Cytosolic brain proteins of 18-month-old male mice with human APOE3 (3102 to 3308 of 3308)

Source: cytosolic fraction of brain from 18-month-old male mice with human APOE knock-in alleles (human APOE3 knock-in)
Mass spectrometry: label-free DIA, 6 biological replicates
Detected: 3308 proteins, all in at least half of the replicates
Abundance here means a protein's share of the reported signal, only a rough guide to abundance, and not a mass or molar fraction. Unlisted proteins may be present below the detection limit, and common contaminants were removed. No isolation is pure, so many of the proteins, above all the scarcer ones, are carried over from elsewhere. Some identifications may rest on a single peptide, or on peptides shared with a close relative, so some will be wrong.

rank	gene	protein	share (ppm)	seen in	known location
3102	Tsc22d1	TSC22 domain family protein 1	5.4	3/6	cytoplasm and nucleus
3103	Rbbp4	Histone-binding protein RBBP4	5.4	3/6	nucleus and chromosome
3104	Anxa1	Annexin A1	5.4	3/6	nucleus and cytoplasm
3105	Kazn	Kazrin	5.4	3/6	cell junction and nucleus
3106	Gldc	Glycine dehydrogenase (decarboxylating), mitochondrial	5.3	3/6	mitochondrion
3107	Eif2s3y	Eukaryotic translation initiation factor 2 subunit 3, Y-linked	5.3	3/6	
3108	Septin10	Septin-10	5.3	3/6	cytoplasm and cytoskeleton
3109	Tomm70	Mitochondrial import receptor subunit TOM70	5.2	5/6	mitochondrion
3110	Ca3	Carbonic anhydrase 3	5.2	3/6	cytoplasm
3111	Elmo1	Engulfment and cell motility protein 1	5.2	3/6	cytoplasm and cell membrane
3112	Rmdn3	Regulator of microtubule dynamics protein 3	5.2	5/6	mitochondrion and cytoplasm
3113	Ralbp1	RalA-binding protein 1	5.2	5/6	cell membrane and cytoplasm
3114	Ppp1r13b	Apoptosis-stimulating of p53 protein 1	5.2	3/6	cytoplasm and nucleus
3115	Vps4a	Vacuolar protein sorting-associated protein 4A	5.2	3/6	late endosome membrane and midbody
3116	Golph3l	Golgi phosphoprotein 3-like	5.1	3/6	Golgi
3117	Tnfaip8	Tumor necrosis factor alpha-induced protein 8	5.1	3/6	cytoplasm
3118	Mplkip	M-phase-specific PLK1-interacting protein	5.1	6/6	nucleus and cytoplasm
3119	Exosc6	Exosome complex component MTR3	5	3/6	cytoplasm and nucleus
3120	Nr3c1	Glucocorticoid receptor	5	6/6	cytoplasm and nucleus
3121	Syt12	Synaptotagmin-12	5	3/6	cytoplasmic vesicle and secretory vesicle
3122	Gabrg2	Gamma-aminobutyric acid receptor subunit gamma-2	5	3/6	postsynaptic cell membrane and cell membrane
3123	Carns1	Carnosine synthase 1	5	3/6	
3124	Clec16a	Protein CLEC16A	5	3/6	endosome membrane and lysosome
3125	Ccdc91	Coiled-coil domain-containing protein 91	5	3/6	membrane and Golgi
3126	Pin4	Peptidyl-prolyl cis-trans isomerase NIMA-interacting 4	5	5/6	nucleus and nucleolus
3127	Shpk	Sedoheptulokinase	5	3/6	cytoplasm
3128	Rpa3	Replication protein A 14 kDa subunit	4.9	3/6	nucleus
3129	Slc7a10	Asc-type amino acid transporter 1	4.9	6/6	cell membrane
3130	Rasgrp2	RAS guanyl-releasing protein 2	4.9	3/6	cytoplasm and cytosol
3131	Gpld1	Phosphatidylinositol-glycan-specific phospholipase D	4.9	3/6	secreted
3132	Vwa8	von Willebrand factor A domain-containing protein 8	4.9	3/6	mitochondrion
3133	Srrt	Serrate RNA effector molecule homolog	4.8	3/6	nucleus and nucleoplasm
3134	Scarb2	Lysosome membrane protein 2	4.8	6/6	lysosome
3135	Srpk1	SRSF protein kinase 1	4.8	5/6	cytoplasm and nucleus
3136	Arf2	ADP-ribosylation factor 2	4.8	3/6	Golgi
3137	Anpep	Aminopeptidase N	4.8	3/6	cell membrane
3138	Smg9	Nonsense-mediated mRNA decay factor SMG9	4.8	3/6	
3139	Coq8a	Atypical kinase COQ8A, mitochondrial	4.7	3/6	mitochondrion
3140	Rcsd1	CapZ-interacting protein	4.7	3/6	
3141	Shd	SH2 domain-containing adapter protein D	4.7	3/6	
3142	Dolk	Dolichol kinase	4.7	5/6	endoplasmic reticulum
3143	Sec61a2	Protein transport protein Sec61 subunit alpha isoform 2	4.7	6/6	endoplasmic reticulum
3144	Xkr4	XK-related protein 4	4.7	6/6	cell membrane
3145	Prmt3	Protein arginine N-methyltransferase 3	4.7	3/6	cytoplasm and cytosol
3146	P01756	Ig heavy chain V region MOPC 104E	4.7	5/6	
3147	Rrp1	Ribosomal RNA processing protein 1 homolog A	4.7	6/6	nucleus and nucleolus
3148	Tax1bp3	Tax1-binding protein 3	4.6	3/6	cytoplasm and nucleus
3149	Smarcd1	SWI/SNF-related matrix-associated actin-dependent regulator of chromatin subfamily D member 1	4.6	5/6	nucleus
3150	Kcnj3	G protein-activated inward rectifier potassium channel 1	4.6	3/6	membrane
3151	Znfx1	NFX1-type zinc finger-containing protein 1	4.6	6/6	mitochondrion and cytoplasm
3152	Crybb1	Beta-crystallin B1	4.6	3/6	
3153	Rnf20	E3 ubiquitin-protein ligase BRE1A	4.6	3/6	nucleus
3154	Ddx46	Probable ATP-dependent RNA helicase DDX46	4.6	3/6	nucleus and cajal body
3155	Commd5	COMM domain-containing protein 5	4.6	3/6	nucleus and cytoplasm
3156	Xrcc6	X-ray repair cross-complementing protein 6	4.5	3/6	nucleus and chromosome
3157	Cox6a1	Cytochrome c oxidase subunit 6A1, mitochondrial	4.4	4/6	mitochondrion
3158	Cog4	Conserved oligomeric Golgi complex subunit 4	4.4	5/6	cytoplasm and cytosol
3159	Gria3	Glutamate receptor 3	4.3	3/6	cell membrane and postsynaptic cell membrane
3160	Glcci1	Glucocorticoid-induced transcript 1 protein	4.3	6/6	
3161	Mterf2	Transcription termination factor 2, mitochondrial	4.3	3/6	mitochondrion
3162	Ap1s2	AP-1 complex subunit sigma-2	4.3	3/6	Golgi and cytoplasmic vesicle membrane
3163	Mblac2	Acyl-coenzyme A thioesterase MBLAC2	4.3	3/6	endoplasmic reticulum and cell membrane
3164	Angel2	Protein angel homolog 2	4.3	3/6	
3165	Commd3	COMM domain-containing protein 3	4.3	4/6	cytoplasm and nucleus
3166	Tbl1xr1	F-box-like/WD repeat-containing protein TBL1XR1	4.3	6/6	nucleus
3167	Cdkn2aip	CDKN2A-interacting protein	4.3	3/6	nucleus and nucleoplasm
3168	Trmt61a	tRNA (adenine(58)-N(1))-methyltransferase catalytic subunit TRMT61A	4.2	4/6	nucleus
3169	Coro6	Coronin-6	4.2	3/6	
3170	Pigs	GPI-anchor transamidase component PIGS	4.2	3/6	endoplasmic reticulum
3171	Kalrn	Kalirin	4.2	3/6	cytoplasm and cytoskeleton
3172	Esyt1	Extended synaptotagmin-1	4.2	3/6	endoplasmic reticulum and cell membrane
3173	Sult1d1	Sulfotransferase 1 family member D1	4.2	3/6	cytoplasm
3174	Nop56	Nucleolar protein 56	4.2	3/6	nucleus and nucleolus
3175	Nipa1	Magnesium transporter NIPA1	4.2	6/6	cell membrane and early endosome
3176	Cyld	Ubiquitin carboxyl-terminal hydrolase CYLD	4.1	3/6	cytoplasm and perinuclear region
3177	Cdkl5	Cyclin-dependent kinase-like 5	4.1	3/6	nucleus and cytoplasm
3178	Nxn	Nucleoredoxin	4	3/6	cytoplasm and cytosol
3179	Ptp4a1	Protein tyrosine phosphatase type IVA 1	4	3/6	cell membrane and early endosome
3180	Ptma	Prothymosin alpha	3.9	4/6	nucleus
3181	Ahi1	Jouberin	3.9	4/6	cytoplasm and cytoskeleton
3182	Pex5	Peroxisomal targeting signal 1 receptor	3.8	3/6	cytoplasm and cytosol
3183	Comtd1	Catechol O-methyltransferase domain-containing protein 1	3.8	5/6	membrane
3184	Dock7	Dedicator of cytokinesis protein 7	3.8	3/6	cell projection and axon
3185	Lrsam1	E3 ubiquitin-protein ligase LRSAM1	3.8	3/6	cytoplasm
3186	Ipo13	Importin-13	3.7	3/6	cytoplasm and nucleus
3187	Lysmd1	LysM and putative peptidoglycan-binding domain-containing protein 1	3.7	3/6	
3188	Slc1a1	Excitatory amino acid transporter 3	3.7	3/6	cell membrane and apical cell membrane
3189	Dynlt1	Dynein light chain Tctex-type 1	3.7	3/6	Golgi and cytoplasm
3190	Mrpl46	Large ribosomal subunit protein mL46	3.7	3/6	mitochondrion
3191	Tubgcp3	Gamma-tubulin complex component 3	3.6	3/6	cytoplasm and cytoskeleton
3192	Zftraf1	Zinc finger TRAF-type-containing protein 1	3.6	3/6	cytoplasm and perinuclear region
3193	Gabrb3	Gamma-aminobutyric acid receptor subunit beta-3	3.6	3/6	postsynaptic cell membrane and cell membrane
3194	Plpp6	Polyisoprenoid diphosphate/phosphate phosphohydrolase PLPP6	3.6	3/6	endoplasmic reticulum and nucleus
3195	Pex19	Peroxisomal biogenesis factor 19	3.6	3/6	cytoplasm and peroxisome
3196	Slc9a1	Sodium/hydrogen exchanger 1	3.6	3/6	cell membrane and basolateral cell membrane
3197	Sp4	Transcription factor Sp4	3.6	3/6	nucleus
3198	Spag7	Sperm-associated antigen 7	3.5	3/6	nucleus
3199	Spata2l	Spermatogenesis-associated protein 2-like protein	3.5	3/6	
3200	Rer1	Protein RER1	3.5	4/6	Golgi
3201	Pigu	GPI-anchor transamidase component PIGU	3.5	3/6	endoplasmic reticulum
3202	Maea	E3 ubiquitin-protein transferase MAEA	3.5	3/6	cytoplasm and nucleus
3203	Ttc7b	Tetratricopeptide repeat protein 7B	3.5	3/6	cytoplasm and cytosol
3204	Nufip2	FMR1-interacting protein NUFIP2	3.5	3/6	nucleus and cytoplasm
3205	Tmem245	Transmembrane protein 245	3.4	3/6	membrane
3206	Sorcs2	VPS10 domain-containing receptor SorCS2	3.3	3/6	cell membrane and cell projection
3207	Nudt4	Diphosphoinositol polyphosphate phosphohydrolase 2	3.3	3/6	cytoplasm
3208	Ubac2	Ubiquitin-associated domain-containing protein 2	3.3	3/6	endoplasmic reticulum
3209	Ctdp1	RNA polymerase II subunit A C-terminal domain phosphatase	3.3	3/6	nucleus and cytoplasm
3210	Cwf19l1	CWF19-like protein 1	3.3	3/6	
3211	Rps29	Small ribosomal subunit protein uS14	3.3	3/6	cytoplasm and cytosol
3212	Vamp7	Vesicle-associated membrane protein 7	3.2	3/6	cytoplasmic vesicle and secretory vesicle membrane
3213	Adgrl1	Adhesion G protein-coupled receptor L1	3.2	3/6	cell membrane and cell projection
3214	Cdc16	Cell division cycle protein 16 homolog	3.2	3/6	
3215	Pja2	E3 ubiquitin-protein ligase Praja-2	3.2	3/6	cytoplasm and cell membrane
3216	Shank3	SH3 and multiple ankyrin repeat domains protein 3	3.1	3/6	cytoplasm and synapse
3217	Ptpn1	Tyrosine-protein phosphatase non-receptor type 1	3.1	3/6	endoplasmic reticulum
3218	Phactr3	Phosphatase and actin regulator 3	3.1	3/6	nucleus
3219	Mrps15	Small ribosomal subunit protein uS15m	3	3/6	mitochondrion
3220	Wdr12	Ribosome biogenesis protein WDR12	3	3/6	nucleus and nucleolus
3221	Saal1	Protein SAAL1	3	3/6	nucleus
3222	Pcsk2	Neuroendocrine convertase 2	3	3/6	cytoplasmic vesicle and secretory vesicle
3223	Nudt12	NAD-capped RNA hydrolase NUDT12	3	3/6	cytoplasm and peroxisome
3224	Pex14	Peroxisomal membrane protein PEX14	2.9	6/6	peroxisome
3225	Dennd5b	DENN domain-containing protein 5B	2.9	3/6	membrane
3226	Fam174a	Membrane protein FAM174A	2.9	6/6	membrane
3227	Slc23a2	Solute carrier family 23 member 2	2.8	3/6	cell membrane
3228	Gosr2	Golgi SNAP receptor complex member 2	2.8	3/6	Golgi and endoplasmic reticulum
3229	Ccdc47	PAT complex subunit CCDC47	2.8	5/6	endoplasmic reticulum and rough endoplasmic reticulum membrane
3230	Gskip	GSK3B-interacting protein	2.8	5/6	cytoplasm and nucleus
3231	Dennd1a	DENN domain-containing protein 1A	2.7	3/6	cytoplasmic vesicle and clathrin-coated vesicle membrane
3232	Sephs2	Selenide, water dikinase 2	2.7	3/6	
3233	Cnot11	CCR4-NOT transcription complex subunit 11	2.7	3/6	cytoplasm and nucleus
3234	Ptov1	Prostate tumor-overexpressed gene 1 protein homolog	2.7	5/6	cytoplasm and nucleus
3235	Armh3	Armadillo-like helical domain-containing protein 3	2.6	3/6	Golgi and cytoplasm
3236	Crabp1	Cellular retinoic acid-binding protein 1	2.5	3/6	cytoplasm
3237	Map3k4	Mitogen-activated protein kinase kinase kinase 4	2.5	4/6	cytoplasm and perinuclear region
3238	Grm5	Metabotropic glutamate receptor 5	2.4	3/6	cell membrane
3239	Arih2	E3 ubiquitin-protein ligase ARIH2	2.4	4/6	nucleus and cytoplasm
3240	Slc39a7	Zinc transporter SLC39A7	2.4	3/6	endoplasmic reticulum and Golgi
3241	Plg	Plasminogen	2.4	3/6	secreted
3242	Sf3b5	Splicing factor 3B subunit 5	2.3	4/6	nucleus
3243	Vps37a	Vacuolar protein sorting-associated protein 37A	2.3	3/6	late endosome membrane and nucleus
3244	Mon1a	Vacuolar fusion protein MON1 homolog A	2.3	3/6	
3245	Rusf1	RUS family member 1	2.3	3/6	membrane
3246	Adar	Double-stranded RNA-specific adenosine deaminase	2.2	3/6	cytoplasm and nucleus
3247	Urm1	Ubiquitin-related modifier 1	2.2	3/6	cytoplasm
3248	Tmem175	Endosomal/lysosomal proton channel TMEM175	2.2	3/6	endosome membrane and lysosome
3249	Wnk4	Serine/threonine-protein kinase WNK4	2.2	3/6	cell junction and tight junction
3250	Tbc1d17	TBC1 domain family member 17	2.1	3/6	cytoplasmic vesicle and autophagosome
3251	Pbx1	Pre-B-cell leukemia transcription factor 1	2.1	4/6	nucleus
3252	Clpb	Mitochondrial disaggregase	2.1	3/6	mitochondrion
3253	Slc9a7	Sodium/hydrogen exchanger 7	2.1	3/6	Golgi and recycling endosome membrane
3254	Pycard	Apoptosis-associated speck-like protein containing a CARD	2	3/6	cytoplasm and inflammasome
3255	Q9CRC3	UPF0235 protein C15orf40 homolog	2	3/6	
3256	Kdm1a	Lysine-specific histone demethylase 1A	1.9	4/6	nucleus and chromosome
3257	Rpl37a	Large ribosomal subunit protein eL43	1.9	3/6	cytoplasm
3258	Tmem63c	Osmosensitive cation channel TMEM63C	1.9	3/6	endoplasmic reticulum and cell membrane
3259	Hexim1	Protein HEXIM1	1.9	3/6	nucleus and cytoplasm
3260	Akap8	A-kinase anchor protein 8	1.9	3/6	nucleus and nucleolus
3261	Shoc2	Leucine-rich repeat protein SHOC-2	1.8	5/6	cytoplasm and nucleus
3262	Psme3ip1	PSME3-interacting protein	1.8	3/6	nucleus
3263	Mid1ip1	Mid1-interacting protein 1	1.8	3/6	nucleus and cytoplasm
3264	Etnk1	Ethanolamine kinase 1	1.8	3/6	cytoplasm
3265	Ubxn2b	UBX domain-containing protein 2B	1.7	3/6	nucleus and cytoplasm
3266	Ints3	Integrator complex subunit 3	1.7	3/6	nucleus and cytoplasm
3267	Phospho2	Pyridoxal phosphate phosphatase PHOSPHO2	1.7	5/6	
3268	Sra1	Steroid receptor RNA activator 1	1.7	3/6	nucleus and cytoplasm
3269	Rnf31	E3 ubiquitin-protein ligase RNF31	1.7	3/6	cytoplasm
3270	Mrps21	Small ribosomal subunit protein bS21m	1.7	3/6	mitochondrion
3271	Stxbp3	Syntaxin-binding protein 3	1.7	3/6	cytoplasm and cytosol
3272	Raver1	Ribonucleoprotein PTB-binding 1	1.7	3/6	nucleus and cytoplasm
3273	Mrtfa	Myocardin-related transcription factor A	1.6	3/6	cytoplasm and nucleus
3274	Anapc4	Anaphase-promoting complex subunit 4	1.5	3/6	nucleus
3275	Scn2b	Sodium channel regulatory subunit beta-2	1.5	3/6	cell membrane and cell projection
3276	Reep5	Receptor expression-enhancing protein 5	1.5	3/6	endoplasmic reticulum and sarcoplasmic reticulum membrane
3277	Sacs	Sacsin	1.5	3/6	cytoplasm
3278	C9orf72	Guanine nucleotide exchange factor C9orf72 homolog	1.4	3/6	nucleus and cytoplasm
3279	Rnf25	E3 ubiquitin-protein ligase RNF25	1.4	3/6	cytoplasm
3280	Zfyve28	Lateral signaling target protein 2 homolog	1.4	3/6	cytoplasm and cytosol
3281	Irs2	Insulin receptor substrate 2	1.4	3/6	cytoplasm and cytosol
3282	Wwc1	Protein KIBRA	1.3	3/6	cytoplasm and perinuclear region
3283	Ccdc88a	Girdin	1.2	3/6	cell membrane and cytoplasm
3284	Phactr4	Phosphatase and actin regulator 4	1.1	3/6	cytoplasm and cell projection
3285	Gan	Gigaxonin	1.1	5/6	cytoplasm and cytoskeleton
3286	Tacc1	Transforming acidic coiled-coil-containing protein 1	1.1	3/6	cytoplasm and nucleus
3287	Dnaja3	DnaJ homolog subfamily A member 3, mitochondrial	1.1	3/6	mitochondrion and cytoplasm
3288	Nup155	Nuclear pore complex protein Nup155	1	3/6	nucleus and nuclear pore complex
3289	Ctsl	Procathepsin L	1	3/6	lysosome and apical cell membrane
3290	Cuedc1	CUE domain-containing protein 1	1	3/6	
3291	Pde5a	cGMP-specific 3',5'-cyclic phosphodiesterase	0.98	3/6	
3292	Spast	Spastin	0.98	3/6	membrane and endoplasmic reticulum
3293	Npc1	NPC intracellular cholesterol transporter 1	0.98	3/6	late endosome membrane and lysosome
3294	Cradd	Death domain-containing protein CRADD	0.98	3/6	cytoplasm and nucleus
3295	Mtmr7	Phosphatidylinositol-3-phosphate phosphatase MTMR7	0.97	3/6	cytoplasm and endomembrane system
3296	Ccnh	Cyclin-H	0.93	3/6	nucleus
3297	Rbm25	RNA-binding protein 25	0.82	3/6	nucleus and cytoplasm
3298	Ric8b	Chaperone Ric-8B	0.78	3/6	cytoplasm and cell cortex
3299	Sec14l1	SEC14-like protein 1	0.63	3/6	cytoplasm and Golgi
3300	Nrgn	Neurogranin	0.53	3/6	cytoplasm and synapse
3301	Ttc3	E3 ubiquitin-protein ligase TTC3	0.49	3/6	nucleus and cytoplasm
3302	P33monox	Putative monooxygenase p33MONOX	0.43	3/6	cytoplasm
3303	Telo2	Telomere length regulation protein TEL2 homolog	0.36	3/6	cytoplasm and membrane
3304	Hacl1	2-hydroxyacyl-CoA lyase 1	0.33	3/6	peroxisome
3305	Focad	Focadhesin	0.28	3/6	cell junction and focal adhesion
3306	Lipa	Lysosomal acid lipase/cholesteryl ester hydrolase	0.26	3/6	lysosome
3307	Tut1	Speckle targeted PIP5K1A-regulated poly(A) polymerase	0.24	3/6	nucleus and nucleolus
3308	Bcl7a	B-cell CLL/lymphoma 7 protein family member A	0.21	3/6	